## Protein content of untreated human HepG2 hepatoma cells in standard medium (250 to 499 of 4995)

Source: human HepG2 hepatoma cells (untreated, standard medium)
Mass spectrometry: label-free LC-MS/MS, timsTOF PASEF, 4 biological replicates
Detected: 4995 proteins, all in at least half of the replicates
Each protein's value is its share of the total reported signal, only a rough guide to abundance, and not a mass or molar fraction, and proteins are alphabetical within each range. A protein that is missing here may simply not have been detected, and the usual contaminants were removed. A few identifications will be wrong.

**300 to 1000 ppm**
gene_name,protein_id,description
AARS1,P49588,"Alanine--tRNA ligase, cytoplasmic"
ACADSB,P45954,"Short/branched chain specific acyl-CoA dehydrogenase, mitochondrial"
ACAT1,P24752,"Acetyl-CoA acetyltransferase, mitochondrial"
ACLY,P53396,ATP-citrate synthase
ACP1,P24666,Low molecular weight phosphotyrosine protein phosphatase
ACTR3,P61158,Actin-related protein 3
ADH5,P11766,Alcohol dehydrogenase class-3
ADI1,Q9BV57,Acireductone dioxygenase
AHSA1,O95433,Activator of 90 kDa heat shock protein ATPase homolog 1
AKR1A1,P14550,Aldo-keto reductase family 1 member A1
AKR1B10,O60218,Aldo-keto reductase family 1 member B10
ALDH18A1,P54886,Delta-1-pyrroline-5-carboxylate synthase
ALDH1B1,P30837,"Aldehyde dehydrogenase X, mitochondrial"
ALDH2,P05091,"Aldehyde dehydrogenase, mitochondrial"
ALDH4A1,P30038,"Delta-1-pyrroline-5-carboxylate dehydrogenase, mitochondrial"
ALDH7A1,P49419,Alpha-aminoadipic semialdehyde dehydrogenase
ALYREF,Q86V81,THO complex subunit 4
ANP32A,P39687,Acidic leucine-rich nuclear phosphoprotein 32 family member A
ANP32B,Q92688,Acidic leucine-rich nuclear phosphoprotein 32 family member B
ANXA6,P08133,Annexin A6
APMAP,Q9HDC9,Adipocyte plasma membrane-associated protein
ARPC4,P59998,Actin-related protein 2/3 complex subunit 4
ATP5MG,O75964,"ATP synthase F(0) complex subunit g, mitochondrial"
ATP5PO,P48047,"ATP synthase peripheral stalk subunit OSCP, mitochondrial"
BSG,P35613,Basigin
CALU,O43852,Calumenin
CAPRIN1,Q14444,Caprin-1
CAPZA1,P52907,F-actin-capping protein subunit alpha-1
CAPZB,P47756,F-actin-capping protein subunit beta
CAT,P04040,Catalase
CDC37,Q16543,Hsp90 co-chaperone Cdc37
CDC42,P60953,Cell division control protein 42 homolog
CES1,P23141,Liver carboxylesterase 1
CFL2,Q9Y281,Cofilin-2
CKB,P12277,Creatine kinase B-type
CLIC4,Q9Y696,Chloride intracellular channel protein 4
CLTC,Q00610,Clathrin heavy chain 1
CMPK1,P30085,UMP-CMP kinase
CNDP2,Q96KP4,Cytosolic non-specific dipeptidase
CNN3,Q15417,Calponin-3
COL1A1,P02452,Collagen alpha-1(I) chain
COMT,P21964,Catechol O-methyltransferase
COPB2,P35606,Coatomer subunit beta'
COX5A,P20674,"Cytochrome c oxidase subunit 5A, mitochondrial"
COX5B,P10606,"Cytochrome c oxidase subunit 5B, mitochondrial"
CPOX,P36551,"Oxygen-dependent coproporphyrinogen-III oxidase, mitochondrial"
CS,O75390,"Citrate synthase, mitochondrial"
CSNK2A1,P68400,Casein kinase II subunit alpha
CTNNB1,P35222,Catenin beta-1
CUTA,O60888,Protein CutA
CYB5A,P00167,Cytochrome b5
CYB5B,O43169,Cytochrome b5 type B
DARS1,P14868,"Aspartate--tRNA ligase, cytoplasmic"
DAZAP1,Q96EP5,DAZ-associated protein 1
DDT,P30046,D-dopachrome decarboxylase
DDX1,Q92499,ATP-dependent RNA helicase DDX1
DDX39B,Q13838,Spliceosome RNA helicase DDX39B
DDX5,P17844,Probable ATP-dependent RNA helicase DDX5
DLD,P09622,"Dihydrolipoyl dehydrogenase, mitochondrial"
DPP3,Q9NY33,Dipeptidyl peptidase 3
DSTN,P60981,Destrin
DUT,P33316,"Deoxyuridine 5'-triphosphate nucleotidohydrolase, mitochondrial"
EIF2S3,P41091,Eukaryotic translation initiation factor 2 subunit 3
EIF3A,Q14152,Eukaryotic translation initiation factor 3 subunit A
EIF4B,P23588,Eukaryotic translation initiation factor 4B
EIF4G1,Q04637,Eukaryotic translation initiation factor 4 gamma 1
EPRS1,P07814,Bifunctional glutamate/proline--tRNA ligase
ERC1,Q8IUD2,ELKS/Rab6-interacting/CAST family member 1
ESD,P10768,S-formylglutathione hydrolase
ETFA,P13804,"Electron transfer flavoprotein subunit alpha, mitochondrial"
ETFB,P38117,Electron transfer flavoprotein subunit beta
EWSR1,Q01844,RNA-binding protein EWS
FABP5,Q01469,Fatty acid-binding protein 5
FDPS,P14324,Farnesyl pyrophosphate synthase
FDXR,P22570,"NADPH:adrenodoxin oxidoreductase, mitochondrial"
FH,P07954,"Fumarate hydratase, mitochondrial"
FKBP3,Q00688,Peptidyl-prolyl cis-trans isomerase FKBP3
FKBP4,Q02790,Peptidyl-prolyl cis-trans isomerase FKBP4
FSCN1,Q16658,Fascin
FUBP1,Q96AE4,Far upstream element-binding protein 1
G6PD,P11413,Glucose-6-phosphate 1-dehydrogenase
GANAB,Q14697,Neutral alpha-glucosidase AB
GARS1,P41250,Glycine--tRNA ligase
GART,P22102,Trifunctional purine biosynthetic protein adenosine-3
GCSH,P23434,"Glycine cleavage system H protein, mitochondrial"
GFPT1,Q06210,Glutamine--fructose-6-phosphate aminotransferase [isomerizing] 1
GLO1,Q04760,Lactoylglutathione lyase
GLRX,P35754,Glutaredoxin-1
GLRX3,O76003,Glutaredoxin-3
GLS,O94925,"Glutaminase kidney isoform, mitochondrial"
GORASP2,Q9H8Y8,Golgi reassembly-stacking protein 2
GPC3,P51654,Glypican-3
GSPT1,P15170,Eukaryotic peptide chain release factor GTP-binding subunit ERF3A
HADHA,P40939,"Trifunctional enzyme subunit alpha, mitochondrial"
HADHB,P55084,"Trifunctional enzyme subunit beta, mitochondrial"
HDGF,P51858,Hepatoma-derived growth factor
HMGB2,P26583,High mobility group protein B2
HMGCS1,Q01581,"Hydroxymethylglutaryl-CoA synthase, cytoplasmic"
HNMT,P50135,Histamine N-methyltransferase
HNRNPA0,Q13151,Heterogeneous nuclear ribonucleoprotein A0
HNRNPAB,Q99729,Heterogeneous nuclear ribonucleoprotein A/B
HNRNPDL,O14979,Heterogeneous nuclear ribonucleoprotein D-like
HSD17B10,Q99714,3-hydroxyacyl-CoA dehydrogenase type-2
HSPB1,P04792,Heat shock protein beta-1
HSPH1,Q92598,Heat shock protein 105 kDa
IDH2,P48735,"Isocitrate dehydrogenase [NADP], mitochondrial"
ILF3,Q12906,Interleukin enhancer-binding factor 3
IMPDH2,P12268,Inosine-5'-monophosphate dehydrogenase 2
IPO4,Q8TEX9,Importin-4
IPO5,O00410,Importin-5
ITPA,Q9BY32,Inosine triphosphate pyrophosphatase
KARS1,Q15046,Lysine--tRNA ligase
KHSRP,Q92945,Far upstream element-binding protein 2
KPNA2,P52292,Importin subunit alpha-1
KPNB1,Q14974,Importin subunit beta-1
LAP3,P28838,Cytosol aminopeptidase
LASP1,Q14847,LIM and SH3 domain protein 1
LMAN1,P49257,Protein ERGIC-53
LSM4,Q9Y4Z0,U6 snRNA-associated Sm-like protein LSm4
MTHFD1,P11586,"C-1-tetrahydrofolate synthase, cytoplasmic"
MTPN,P58546,Myotrophin
MTREX,P42285,Exosome RNA helicase MTR4
MVP,Q14764,Major vault protein
NANS,Q9NR45,N-acetylneuraminate-9-phosphate synthase
NAP1L4,Q99733,Nucleosome assembly protein 1-like 4
NEDD8,Q15843,Ubiquitin-like protein NEDD8
NPM3,O75607,Nucleoplasmin-3
NSFL1C,Q9UNZ2,NSFL1 cofactor p47
NUP85,Q9BW27,Nuclear pore complex protein Nup85
NUTF2,P61970,Nuclear transport factor 2
OTUB1,Q96FW1,Ubiquitin thioesterase OTUB1
PABPC1,P11940,Polyadenylate-binding protein 1
PABPN1,Q86U42,Polyadenylate-binding protein 2
PAFAH1B2,P68402,Platelet-activating factor acetylhydrolase IB subunit alpha2
PCK2,Q16822,"Phosphoenolpyruvate carboxykinase [GTP], mitochondrial"
PDHB,P11177,"Pyruvate dehydrogenase E1 component subunit beta, mitochondrial"
PHLDB2,Q86SQ0,Pleckstrin homology-like domain family B member 2
PHPT1,Q9NRX4,14 kDa phosphohistidine phosphatase
PMPCA,Q10713,Mitochondrial-processing peptidase subunit alpha
POR,P16435,NADPH--cytochrome P450 reductase
POTEJ,P0CG39,POTE ankyrin domain family member J
PPIB,P23284,Peptidyl-prolyl cis-trans isomerase B
PPM1G,O15355,Protein phosphatase 1G
PPP2R1A,P30153,Serine/threonine-protein phosphatase 2A 65 kDa regulatory subunit A alpha isoform
PRDX5,P30044,"Peroxiredoxin-5, mitochondrial"
PRMT5,O14744,Protein arginine N-methyltransferase 5
PRPF19,Q9UMS4,Pre-mRNA-processing factor 19
PRPF6,O94906,Pre-mRNA-processing factor 6
PRPF8,Q6P2Q9,Pre-mRNA-processing-splicing factor 8
PSMA1,P25786,Proteasome subunit alpha type-1
PSMA2,P25787,Proteasome subunit alpha type-2
PSMA3,P25788,Proteasome subunit alpha type-3
PSMA6,P60900,Proteasome subunit alpha type-6
PSMA7,O14818,Proteasome subunit alpha type-7
PSMB1,P20618,Proteasome subunit beta type-1
PSMB2,P49721,Proteasome subunit beta type-2
PSMC3,P17980,26S proteasome regulatory subunit 6A
PSMC5,P62195,26S proteasome regulatory subunit 8
PSMD1,Q99460,26S proteasome non-ATPase regulatory subunit 1
PSMD4,P55036,26S proteasome non-ATPase regulatory subunit 4
PSMD7,P51665,26S proteasome non-ATPase regulatory subunit 7
PTCD3,Q96EY7,Small ribosomal subunit protein mS39
PUF60,Q9UHX1,Poly(U)-binding-splicing factor PUF60
PYCR1,P32322,"Pyrroline-5-carboxylate reductase 1, mitochondrial"
QARS1,P47897,Glutamine--tRNA ligase
QPRT,Q15274,Nicotinate-nucleotide pyrophosphorylase [carboxylating]
RAB1A,P62820,Ras-related protein Rab-1A
RAB5C,P51148,Ras-related protein Rab-5C
RAB7A,P51149,Ras-related protein Rab-7a
RAD23B,P54727,UV excision repair protein RAD23 homolog B
RALY,Q9UKM9,RNA-binding protein Raly
RBBP4,Q09028,Histone-binding protein RBBP4
ROBO1,Q9Y6N7,Roundabout homolog 1
RPL10,P27635,Large ribosomal subunit protein uL16
RPL14,P50914,Large ribosomal subunit protein eL14
RPL19,P84098,Large ribosomal subunit protein eL19
RPL24,P83731,Large ribosomal subunit protein eL24
RPL27A,P46776,Large ribosomal subunit protein uL15
RPL31,P62899,Large ribosomal subunit protein eL31
RPL35,P42766,Large ribosomal subunit protein uL29
RPL37A,P61513,Large ribosomal subunit protein eL43
RPL6,Q02878,Large ribosomal subunit protein eL6
RPL8,P62917,Large ribosomal subunit protein uL2
RPL9,P32969,Large ribosomal subunit protein uL6
RPN1,P04843,Dolichyl-diphosphooligosaccharide--protein glycosyltransferase subunit 1
RPS13,P62277,Small ribosomal subunit protein uS15
RPS14,P62263,Small ribosomal subunit protein uS11
RPS23,P62266,Small ribosomal subunit protein uS12
RPS24,P62847,Small ribosomal subunit protein eS24
RPS25,P62851,Small ribosomal subunit protein eS25
RPS26,P62854,Small ribosomal subunit protein eS26
RPS28,P62857,Small ribosomal subunit protein eS28
RPS6,P62753,Small ribosomal subunit protein eS6
RRM1,P23921,Ribonucleoside-diphosphate reductase large subunit
RSL1D1,O76021,Ribosomal L1 domain-containing protein 1
RTN4,Q9NQC3,Reticulon-4
RUVBL1,Q9Y265,RuvB-like 1
SDE2,Q6IQ49,Splicing regulator SDE2
SEC13,P55735,Protein SEC13 homolog
SEC31A,O94979,Protein transport protein Sec31A
SHMT2,P34897,"Serine hydroxymethyltransferase, mitochondrial"
SKP1,P63208,S-phase kinase-associated protein 1
SLC1A5,Q15758,Neutral amino acid transporter B(0)
SLC2A1,P11166,"Solute carrier family 2, facilitated glucose transporter member 1"
SLIRP,Q9GZT3,"SRA stem-loop-interacting RNA-binding protein, mitochondrial"
SND1,Q7KZF4,Staphylococcal nuclease domain-containing protein 1
SNRNP70,P08621,U1 small nuclear ribonucleoprotein 70 kDa
SNRPB,P14678,Small nuclear ribonucleoprotein-associated proteins B and B'
SNRPD2,P62316,Small nuclear ribonucleoprotein Sm D2
SNRPD3,P62318,Small nuclear ribonucleoprotein Sm D3
SNRPE,P62304,Small nuclear ribonucleoprotein E
SNU13,P55769,NHP2-like protein 1
SORD,Q00796,Sorbitol dehydrogenase
SPTAN1,Q13813,"Spectrin alpha chain, non-erythrocytic 1"
SPTBN1,Q01082,"Spectrin beta chain, non-erythrocytic 1"
SRP14,P37108,Signal recognition particle 14 kDa protein
SRP9,P49458,Signal recognition particle 9 kDa protein
SRSF3,P84103,Serine/arginine-rich splicing factor 3
SRSF7,Q16629,Serine/arginine-rich splicing factor 7
SSRP1,Q08945,FACT complex subunit SSRP1
STMN1,P16949,Stathmin
STRAP,Q9Y3F4,Serine-threonine kinase receptor-associated protein
SUB1,P53999,Activated RNA polymerase II transcriptional coactivator p15
SULT1A3,P0DMM9,Sulfotransferase 1A3
SYNCRIP,O60506,Heterogeneous nuclear ribonucleoprotein Q
TBCA,O75347,Tubulin-specific chaperone A
TFRC,P02786,Transferrin receptor protein 1
TKFC,Q3LXA3,Triokinase/FMN cyclase
TNPO2,O14787,Transportin-2
TOMM22,Q9NS69,Mitochondrial import receptor subunit TOM22 homolog
TPD52L2,O43399,Tumor protein D54
TPI1,P60174,Triosephosphate isomerase
TPM4,P67936,Tropomyosin alpha-4 chain
TRA2B,P62995,Transformer-2 protein homolog beta
TRAP1,Q12931,"Heat shock protein 75 kDa, mitochondrial"
TUBA4A,P68366,Tubulin alpha-4A chain
TUBB3,Q13509,Tubulin beta-3 chain
TUBB6,Q9BUF5,Tubulin beta-6 chain
TXNL1,O43396,Thioredoxin-like protein 1
UBE2L3,P68036,Ubiquitin-conjugating enzyme E2 L3
UBE2N,P61088,Ubiquitin-conjugating enzyme E2 N
UGP2,Q16851,UTP--glucose-1-phosphate uridylyltransferase
UQCRC1,P31930,"Cytochrome b-c1 complex subunit 1, mitochondrial"
UQCRC2,P22695,"Cytochrome b-c1 complex subunit 2, mitochondrial"
VARS1,P26640,Valine--tRNA ligase
VAT1,Q99536,Synaptic vesicle membrane protein VAT-1 homolog
VCL,P18206,Vinculin
VTA1,Q9NP79,Vacuolar protein sorting-associated protein VTA1 homolog
WARS1,P23381,"Tryptophan--tRNA ligase, cytoplasmic"
WDR1,O75083,WD repeat-containing protein 1